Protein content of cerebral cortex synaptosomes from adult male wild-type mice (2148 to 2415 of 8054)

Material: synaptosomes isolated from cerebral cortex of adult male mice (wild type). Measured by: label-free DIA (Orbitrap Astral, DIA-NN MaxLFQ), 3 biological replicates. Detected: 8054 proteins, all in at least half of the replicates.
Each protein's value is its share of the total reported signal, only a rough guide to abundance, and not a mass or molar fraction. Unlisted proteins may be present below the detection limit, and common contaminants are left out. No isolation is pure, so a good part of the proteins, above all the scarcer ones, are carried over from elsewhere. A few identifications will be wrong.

Gene	Protein name	Share (ppm)	Annotated in
Carhsp1	Calcium-regulated heat stable protein 1	44	cytoplasm and p-body
Nrn1	Neuritin	44	cell membrane and synapse
Sema7a	Semaphorin-7A	44	cell membrane
Strn4	Striatin-4	44	cytoplasm and membrane
Hacd2	Very-long-chain (3R)-3-hydroxyacyl-CoA dehydratase 2	44	endoplasmic reticulum
Hspa1l	Heat shock 70 kDa protein 1-like	44	
Golgb1		44	
Ophn1	Oligophrenin-1	44	postsynapse and presynapse
Numbl	Numb-like protein	44	cytoplasm
Oscp1	Protein OSCP1	44	basal cell membrane
Mrps22	Small ribosomal subunit protein mS22	44	mitochondrion
Cntn6	Contactin-6	44	cell membrane
Iars1	Isoleucine--tRNA ligase, cytoplasmic	44	cytoplasm and cytosol
M6pr	Cation-dependent mannose-6-phosphate receptor	44	lysosome
Golt1b	Vesicle transport protein GOT1B	44	Golgi
Isyna1	Inositol-3-phosphate synthase 1	44	cytoplasm
Plekha6	Pleckstrin homology domain-containing family A member 6	43	
Tardbp	TAR DNA-binding protein 43	43	nucleus and cytoplasm
Phpt1	14 kDa phosphohistidine phosphatase	43	cytoplasm
Csmd3	CUB and sushi domain-containing protein 3	43	cell membrane
Setd7	Histone-lysine N-methyltransferase SETD7	43	nucleus and chromosome
Prune1	Exopolyphosphatase PRUNE1	43	cytoplasm and nucleus
Ythdc2	3'-5' RNA helicase YTHDC2	43	cytoplasm and perinuclear region
Rer1	Protein RER1	43	Golgi
Kcnj3	G protein-activated inward rectifier potassium channel 1	43	membrane
Eif2s1	Eukaryotic translation initiation factor 2 subunit 1	43	cytoplasm and stress granule
Avl9	Late secretory pathway protein AVL9 homolog	43	recycling endosome and membrane
Llgl1	Lethal(2) giant larvae protein homolog 1	43	early endosome membrane and Golgi
Acyp1	Acylphosphatase-1	43	
Aplp2	Amyloid beta precursor like protein 2	43	cell membrane and nucleus
Amer2	APC membrane recruitment protein 2	43	cell membrane
Vti1a	Vesicle transport through interaction with t-SNAREs homolog 1A	43	Golgi
Vma21	Vacuolar ATPase assembly integral membrane protein Vma21	43	endoplasmic reticulum and cytoplasmic vesicle
Rras2	Ras-related protein R-Ras2	43	cell membrane and Golgi
Plgrkt	Plasminogen receptor (KT)	43	cell membrane
Tbck	TBC domain-containing protein kinase-like protein	43	cytoplasm and cytoskeleton
Arhgap5	Rho GTPase-activating protein 5	43	cytoplasm and cell membrane
Myh14	Myosin-14	43	
Synj2bp	Synaptojanin-2-binding protein	43	mitochondrion and cytoplasm
Arhgef11		43	
Slc33a1	Acetyl-coenzyme A transporter 1	43	endoplasmic reticulum
Arhgef12	Rho guanine nucleotide exchange factor 12	43	cytoplasm and membrane
Stk25	Serine/threonine-protein kinase 25	43	cytoplasm and Golgi
Plch2	1-phosphatidylinositol 4,5-bisphosphate phosphodiesterase eta-2	43	cytoplasm and cell membrane
Prrt3	Proline-rich transmembrane protein 3	43	membrane
Psmd5	26S proteasome non-ATPase regulatory subunit 5	43	
Plcg1	1-phosphatidylinositol 4,5-bisphosphate phosphodiesterase gamma-1	43	cell projection and lamellipodium
Cacna2d2	Voltage-dependent calcium channel subunit alpha-2/delta-2	43	membrane
Inpp5j	Phosphatidylinositol 4,5-bisphosphate 5-phosphatase A	43	cytoplasm
Mrps31	Small ribosomal subunit protein mS31	42	mitochondrion
Pex19	Peroxisomal biogenesis factor 19	42	cytoplasm and peroxisome
Appl2	DCC-interacting protein 13-beta	42	early endosome membrane and nucleus
Dctn6	Dynactin subunit 6	42	cytoplasm and cytoskeleton
Dnajb2	DnaJ homolog subfamily B member 2	42	cytoplasm and nucleus
Lamtor3	Ragulator complex protein LAMTOR3	42	late endosome membrane
Lmna	Prelamin-A/C	42	nucleus and nucleoplasm
Traf3	TNF receptor-associated factor 3	42	cytoplasm and endosome
Tenm1	Teneurin-1	42	cell membrane and cytoplasm
Capns1	Calpain small subunit 1	42	cytoplasm and cell membrane
Dglucy	D-glutamate cyclase, mitochondrial	42	mitochondrion
Uba5	Ubiquitin-like modifier-activating enzyme 5	42	cytoplasm and nucleus
Clic4	Chloride intracellular channel protein 4	42	cytoplasm and cytoskeleton
Inpp5k	Inositol polyphosphate 5-phosphatase K	42	endoplasmic reticulum and cytoplasm
Map2k2	Dual specificity mitogen-activated protein kinase kinase 2	42	cytoplasm and membrane
Diaph1	Protein diaphanous homolog 1	42	cell membrane and cell projection
Pdcd10	Programmed cell death protein 10	42	cytoplasm and Golgi
Adprs	ADP-ribosylhydrolase ARH3	42	nucleus and cytoplasm
Trim9	E3 ubiquitin-protein ligase TRIM9	42	cytoplasm and cell projection
Map7d1	MAP7 domain-containing protein 1	42	cytoplasm and cytoskeleton
Sec13	Protein SEC13 homolog	42	cytoplasmic vesicle and copii-coated vesicle membrane
Ankh	Mineralization regulator ANKH	42	cell membrane
Serbp1	SERPINE1 mRNA-binding protein 1	42	cytoplasm and nucleus
Ero1a	ERO1-like protein alpha	42	endoplasmic reticulum and Golgi
Sars2	Serine--tRNA ligase, mitochondrial	42	mitochondrion
Uba6	Ubiquitin-like modifier-activating enzyme 6	42	
Rasgef1a		42	
Stx4	Syntaxin-4	42	cell membrane and cell projection
Exd2	Exonuclease 3'-5' domain-containing protein 2	41	mitochondrion and nucleus
Gdpd1	Lysophospholipase D GDPD1	41	cytoplasm and membrane
Akap1	A-kinase anchor protein 1, mitochondrial	41	mitochondrion and endoplasmic reticulum
Dut	Deoxyuridine 5'-triphosphate nucleotidohydrolase	41	nucleus
Rragb	Ras-related GTP-binding protein B	41	cytoplasm and lysosome
Creld1	Protein disulfide isomerase Creld1	41	membrane
Pygl	Glycogen phosphorylase, liver form	41	cytoplasm and cytosol
Ptn	Pleiotrophin	41	secreted
Jak1	Tyrosine-protein kinase JAK1	41	endomembrane system
Vps52	Vacuolar protein sorting-associated protein 52 homolog	41	Golgi and endosome membrane
Pkp4	Plakophilin-4	41	cell junction and desmosome
Shisa4	Protein shisa-4	41	membrane
Hnrnpl	Heterogeneous nuclear ribonucleoprotein L	41	nucleus and nucleoplasm
Sparcl1	SPARC-like protein 1	41	secreted and extracellular space
Rab23	Ras-related protein Rab-23	41	cell membrane and cytoplasm
Prkcd	Protein kinase C delta type	41	cytoplasm and perinuclear region
Coasy	Bifunctional coenzyme A synthase	41	cytoplasm and mitochondrion
Anxa3	Annexin A3	41	
Emc2	ER membrane protein complex subunit 2	41	endoplasmic reticulum
Ddx39b	Spliceosome RNA helicase Ddx39b	41	nucleus and cytoplasm
Abhd4	(Lyso)-N-acylphosphatidylethanolamine lipase	41	
Vps13a	Intermembrane lipid transfer protein VPS13A	41	mitochondrion and endoplasmic reticulum
Armt1	Damage-control phosphatase ARMT1	41	
Fam171a2	Protein FAM171A2	41	membrane
Hars1	Histidine--tRNA ligase, cytoplasmic	41	cytoplasm
Uqcc1	Ubiquinol-cytochrome c reductase complex assembly factor 1	41	mitochondrion and cytoplasmic vesicle
Ubxn1	UBX domain-containing protein 1	41	cytoplasm
Adissp	Adipose-secreted signaling protein	41	secreted
Ttc19	Tetratricopeptide repeat protein 19, mitochondrial	41	mitochondrion
Slc12a4	Solute carrier family 12 member 4	41	cell membrane
Mmab	Corrinoid adenosyltransferase MMAB	40	mitochondrion
Abhd11	sn-1-specific diacylglycerol lipase ABHD11	40	mitochondrion
Letmd1	LETM1 domain-containing protein 1	40	mitochondrion and nucleus
Sec16a	Protein transport protein Sec16A	40	endoplasmic reticulum and Golgi
Sms	Spermine synthase	40	
Agfg1	Arf-GAP domain and FG repeat-containing protein 1	40	nucleus and cytoplasmic vesicle
H3-3a/H3-5	Histone H3.3	40	nucleus and chromosome
Scamp4	Secretory carrier-associated membrane protein 4	40	membrane
Zc2hc1a	Zinc finger C2HC domain-containing protein 1A	40	
Gfra2	GDNF family receptor alpha-2	40	cell membrane
Hebp1	Heme-binding protein 1	40	cytoplasm
Kpna3	Importin subunit alpha-4	40	cytoplasm and nucleus
Uggt1	UDP-glucose:glycoprotein glucosyltransferase 1	40	endoplasmic reticulum
Mrps6	Small ribosomal subunit protein bS6m	40	mitochondrion
Srpk2	SRSF protein kinase 2	40	cytoplasm and nucleus
Eif4b	Eukaryotic translation initiation factor 4B	40	
Kcnb1	Potassium voltage-gated channel subfamily B member 1	40	cell membrane and perikaryon
Impact	Protein IMPACT	40	cytoplasm
Pex1	Peroxisomal ATPase PEX1	40	cytoplasm and cytosol
Dguok	Deoxyguanosine kinase, mitochondrial	40	mitochondrion and cytoplasm
Itm2b	Integral membrane protein 2B	40	Golgi and cell membrane
Capn2	Calpain-2 catalytic subunit	40	cytoplasm and cell membrane
Dmac2l	ATP synthase subunit s, mitochondrial	40	mitochondrion
Rabggta	Geranylgeranyl transferase type-2 subunit alpha	40	
Magi2	Membrane-associated guanylate kinase, WW and PDZ domain-containing protein 2	40	cytoplasm and late endosome
Pgrmc2	Membrane-associated progesterone receptor component 2	40	membrane and nucleus
Armc10	Armadillo repeat-containing protein 10	40	endoplasmic reticulum and mitochondrion
Vac14	Protein VAC14 homolog	40	endosome membrane and microsome membrane
Galnt14	Polypeptide N-acetylgalactosaminyltransferase 14	40	Golgi
Chp1	Calcineurin B homologous protein 1	40	nucleus and cytoplasm
Rmnd1	Required for meiotic nuclear division protein 1 homolog	40	mitochondrion
Slc25a20	Mitochondrial carnitine/acylcarnitine carrier protein	40	mitochondrion
Ptgr3	Prostaglandin reductase-3	40	peroxisome
Usp15	Ubiquitin carboxyl-terminal hydrolase 15	40	cytoplasm and nucleus
Ufc1	Ubiquitin-fold modifier-conjugating enzyme 1	40	
Slc30a1	Proton-coupled zinc antiporter SLC30A1	40	cell membrane and basolateral cell membrane
Phactr2		39	
Prkaa2	5'-AMP-activated protein kinase catalytic subunit alpha-2	39	cytoplasm and nucleus
Nisch	Nischarin	39	cell membrane and cytoplasm
Nln	Neurolysin, mitochondrial	39	mitochondrion and cytoplasm
Afg2a	ATPase family gene 2 protein homolog A	39	cytoplasm and mitochondrion
Pepd	Xaa-Pro dipeptidase	39	
Ntng1	Netrin-G1	39	cell membrane
Manf	Mesencephalic astrocyte-derived neurotrophic factor	39	secreted and endoplasmic reticulum
Fam131b	Protein FAM131B	39	
Cat	Catalase	39	peroxisome
Psme2	Proteasome activator complex subunit 2	39	
Tbc1d15	TBC1 domain family member 15	39	cytoplasm
Clvs1	Clavesin-1	39	Golgi and early endosome membrane
Sar1a	Small COPII coat GTPase SAR1A	39	endoplasmic reticulum and Golgi
Bzw1	eIF5-mimic protein 2	39	
Opalin	Opalin	39	cell membrane
Tsc1	Hamartin	39	lysosome and cytoplasm
Eprs1	Bifunctional glutamate/proline--tRNA ligase	39	cytoplasm and cytosol
Slc25a10	Mitochondrial dicarboxylate carrier	39	mitochondrion
Scp2	Sterol carrier protein 2	39	cytoplasm and peroxisome
Golga3	Golgin subfamily A member 3	39	cytoplasm and Golgi
Adgrb1	Adhesion G protein-coupled receptor B1	39	cell membrane and cell projection
Sh3kbp1	SH3 domain-containing kinase-binding protein 1	39	cytoplasm and cytoskeleton
Rps28	Small ribosomal subunit protein eS28	39	cytoplasm and cytosol
C1qa	Complement C1q subcomponent subunit A	39	secreted and cell surface
Tbl2	Transducin beta-like protein 2	39	
Tln1	Talin-1	39	cell projection and ruffle membrane
Ankrd29		39	
Tmem14c	Transmembrane protein 14C	39	mitochondrion
Tmem35a	Novel acetylcholine receptor chaperone	39	peroxisome and cytoplasmic vesicle
Neo1	Neogenin	39	cell membrane
Mtmr9	Myotubularin-related protein 9	39	cytoplasm and cell projection
Pitpnc1	Cytoplasmic phosphatidylinositol transfer protein 1	39	cytoplasm and nucleus
Fermt2	Fermitin family homolog 2	39	cytoplasm and cell cortex
Pgap1	GPI inositol-deacylase	38	endoplasmic reticulum
Ppp2cb	Serine/threonine-protein phosphatase 2A catalytic subunit beta isoform	38	cytoplasm and nucleus
Lrfn1	Leucine-rich repeat and fibronectin type III domain-containing protein 1	38	membrane and synapse
Cbr4	3-oxoacyl-[acyl-carrier-protein] reductase	38	mitochondrion
Gstk1	Glutathione S-transferase kappa 1	38	mitochondrion
Eci2	Enoyl-CoA delta isomerase 2	38	mitochondrion and peroxisome
Lamp2	Lysosome-associated membrane glycoprotein 2	38	lysosome and endosome membrane
Gjb6	Gap junction beta-6 protein	38	cell membrane and cell junction
Btbd8	BTB/POZ domain-containing protein 8	38	cell projection and axon
Eif3a	Eukaryotic translation initiation factor 3 subunit A	38	cytoplasm and cytoskeleton
Dap3	Small ribosomal subunit protein mS29	38	mitochondrion
Ak2	Adenylate kinase 2, mitochondrial	38	mitochondrion
Snx5	Sorting nexin-5	38	endosome and early endosome
Tbc1d10b	TBC1 domain family member 10B	38	cytoplasm
Map7d2	MAP7 domain-containing protein 2	38	cytoplasm and cytoskeleton
Dcakd	Dephospho-CoA kinase domain-containing protein	38	
Ssbp1	Single-stranded DNA-binding protein, mitochondrial	38	mitochondrion
Snx6	Sorting nexin-6	38	early endosome membrane and cytoplasmic vesicle
Prkag2	5'-AMP-activated protein kinase subunit gamma-2	38	
Ctsa	Lysosomal protective protein	38	lysosome
Hcn2	Potassium/sodium hyperpolarization-activated cyclic nucleotide-gated channel 2	38	cell membrane
Gtpbp3	5-taurinomethyluridine-[tRNA] synthase subunit GTPB3, mitochondrial	38	mitochondrion
Dtna	Dystrobrevin alpha	38	cytoplasm and synapse
Acp6	Lysophosphatidic acid phosphatase type 6	38	mitochondrion
Nit1	Deaminated glutathione amidase	38	mitochondrion and cytoplasm
Ppp1r13b	Apoptosis-stimulating of p53 protein 1	38	cytoplasm and nucleus
Rab24	Ras-related protein Rab-24	38	cytoplasm and cytosol
Arhgap26	Rho GTPase-activating protein 26	38	cell junction and focal adhesion
Rab22a	Ras-related protein Rab-22A	38	endosome membrane and cell membrane
Sdf4	45 kDa calcium-binding protein	38	Golgi
Camsap1	Calmodulin-regulated spectrin-associated protein 1	38	cytoplasm and cytoskeleton
Rrbp1	Ribosome-binding protein 1	38	endoplasmic reticulum
RTRAF	RNA transcription, translation and transport factor protein	38	nucleus and cytoplasm
Elavl3	ELAV-like protein 3	38	
Acads	Short-chain specific acyl-CoA dehydrogenase, mitochondrial	38	mitochondrion
Eif3h	Eukaryotic translation initiation factor 3 subunit H	38	cytoplasm
Crkl	Crk-like protein	38	
Pde7a	High affinity 3',5'-cyclic-AMP phosphodiesterase 7A	38	cytoplasm and cytosol
Pip4p1	Type 1 phosphatidylinositol 4,5-bisphosphate 4-phosphatase	37	late endosome membrane and lysosome
Cep170	Centrosomal protein of 170 kDa	37	cytoplasm and cytoskeleton
Rit2	GTP-binding protein Rit2	37	nucleus and cell membrane
Diras1	GTP-binding protein Di-Ras1	37	cell membrane
Nudcd3	NudC domain-containing protein 3	37	
Dennd4b	DENN domain-containing protein 4B	37	Golgi
Ptprj	Receptor-type tyrosine-protein phosphatase eta	37	cell membrane and cell projection
Slc6a9	Sodium- and chloride-dependent glycine transporter 1	37	cell membrane
Vps41	Vacuolar protein sorting-associated protein 41 homolog	37	endosome membrane and late endosome membrane
Glb1	Beta-galactosidase	37	lysosome
Spcs2	Signal peptidase complex subunit 2	37	endoplasmic reticulum
Gtf3c4	General transcription factor 3C polypeptide 4	37	nucleus
Acss1	Acetyl-coenzyme A synthetase 2-like, mitochondrial	37	mitochondrion
Maco1	Macoilin	37	rough endoplasmic reticulum membrane and nucleus
Tmem68	DGAT1/2-independent enzyme synthesizing storage lipids	37	endoplasmic reticulum
Tusc3	Dolichyl-diphosphooligosaccharide--protein glycosyltransferase subunit TUSC3	37	endoplasmic reticulum
Ndufaf2	NADH dehydrogenase [ubiquinone] 1 alpha subcomplex assembly factor 2	37	mitochondrion
Ptgr2	Prostaglandin reductase 2	37	cytoplasm
Vwa8	von Willebrand factor A domain-containing protein 8	37	mitochondrion
Vps28	Vacuolar protein sorting-associated protein 28 homolog	37	cell membrane and late endosome membrane
Prune2	Protein prune homolog 2	37	cytoplasm
Tmem163	Transmembrane protein 163	37	cytoplasmic vesicle and secretory vesicle
Adck1	AarF domain-containing protein kinase 1	37	mitochondrion
Rasgrf1	Ras-specific guanine nucleotide-releasing factor 1	37	
Asphd1	Aspartate beta-hydroxylase domain-containing protein 1	37	membrane
Ipo9	Importin-9	37	cytoplasm and nucleus
Ssr1	Translocon-associated protein subunit alpha	37	endoplasmic reticulum
Prodh	Proline dehydrogenase 1, mitochondrial	37	mitochondrion
Abracl	Costars family protein ABRACL	37	
Ubxn2b	UBX domain-containing protein 2B	37	nucleus and cytoplasm
Selenbp1	Methanethiol oxidase	37	nucleus and cytoplasm
Ap3s1	AP-3 complex subunit sigma-1	37	Golgi and cytoplasmic vesicle membrane
Rabggtb	Geranylgeranyl transferase type-2 subunit beta	37	
Eef1e1	Eukaryotic translation elongation factor 1 epsilon-1	37	cytoplasm and nucleus
Zzef1	Zinc finger ZZ-type and EF-hand domain-containing protein 1	36	
Dpp3	Dipeptidyl peptidase 3	36	cytoplasm and cytosol
Prmt5	Protein arginine N-methyltransferase 5	36	cytoplasm and nucleus
Ccdc127	Coiled-coil domain-containing protein 127	36	
Anxa2	Annexin A2	36	secreted and extracellular space
Pcdh10		36	
Gramd1b	Protein Aster-B	36	endoplasmic reticulum and cell membrane
Prmt8	Protein arginine N-methyltransferase 8	36	cell membrane
Osbpl10	Oxysterol-binding protein-related protein 10	36	cytoplasm and cytoskeleton
Eif3f	Eukaryotic translation initiation factor 3 subunit F	36	cytoplasm
Dnajb11	DnaJ homolog subfamily B member 11	36	endoplasmic reticulum
Herc2	E3 ubiquitin-protein ligase HERC2	36	cytoplasm and cytoskeleton
Eif2a	Eukaryotic translation initiation factor 2A	36	
Bnip3	BCL2/adenovirus E1B 19 kDa protein-interacting protein 3	36	mitochondrion
Heatr5b	HEAT repeat-containing protein 5B	36	cytoplasm and perinuclear region
Nedd8	Ubiquitin-like protein NEDD8	36	nucleus
Glrx	Glutaredoxin-1	36	cytoplasm
Fah	Fumarylacetoacetase	36	
Chl1	Neural cell adhesion molecule L1-like protein	36	cell membrane and secreted